# Protein NAP1 (NAP1), Arabidopsis thaliana

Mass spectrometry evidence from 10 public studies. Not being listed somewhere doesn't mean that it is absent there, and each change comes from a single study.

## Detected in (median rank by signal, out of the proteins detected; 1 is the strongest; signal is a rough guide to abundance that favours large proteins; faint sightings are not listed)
embryo; rank 900 of 1900 (1 study)
seed; rank 2100 of 7800 (1 study)
shoot; rank 1700 of 4800 (2 studies, 300 to 3100)
root; rank 2900 of 6600 (3 studies, 1300 to 4000)
seedling; rank 4200 of 6100 (1 study)
whole plant; rank 6400 of 10000 (1 study)

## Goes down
imbibed (48 h) vs after-ripened seeds, monosomal fraction — seeds of Arabidopsis thaliana accession Cvi-0 — 4.9x (n=3)
proUBQ10::sfGFP-MfnG (OMY-producing) vs wild type — shoots of 14-day-old Arabidopsis thaliana seedlings grown on MS Gelzan plates — 2.2x (n=3)

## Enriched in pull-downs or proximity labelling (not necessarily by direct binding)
TurboID-YFP-LTI6b pull-down vs untagged rhm1-1 background — streptavidin pull-downs from biotin-treated rhm1-1 mutant seedlings expressing TurboID-YFP-LTI6b vs streptavidin pull-downs from biotin-treated rhm1-1 mutant seedlings without TurboID construct — quantified only in LTI6b in rhm1-1 (n=3)